# cbr1 (carbonyl reductase (NADPH)), Danio rerio

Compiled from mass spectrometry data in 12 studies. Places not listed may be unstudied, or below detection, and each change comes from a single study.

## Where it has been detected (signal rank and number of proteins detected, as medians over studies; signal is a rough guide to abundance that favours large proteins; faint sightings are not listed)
- atrium; no. 620 of 5300 (1 study)
- liver; no. 630 of 5200 (1 study)
- heart; no. 310 of 1200 (1 study)
- sperm; no. 670 of 4700 (1 study)
- ventricle; no. 690 of 5000 (1 study)
- larva; no. 880 of 6000 (1 study)
- heart atrium; no. 340 of 830 (1 study)
- embryo; no. 1100 of 5700 (2 studies, 430 to 1700)
- eye; no. 770 of 2700 (1 study)
- tectum and habenula; no. 460 of 720 (1 study)
- PAC2 cells; no. 2700 of 6400 (1 study)
- larval trunk; no. 3600 of 5700 (1 study)

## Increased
- day 14 (stationary phase) vs day 8 (exponential phase) — zebrafish PAC2 embryonic cell line cultured cells — 1.6x (n=4)
- day 28 (late stationary phase) vs day 4 (early exponential phase) — zebrafish PAC2 embryonic cell line cultured cells — 2.1x (n=3)
- day 18 (early stationary phase) vs day 7 (mid-exponential phase) — zebrafish PAC2 embryonic cell line cultured cells — 2.4x (n=3)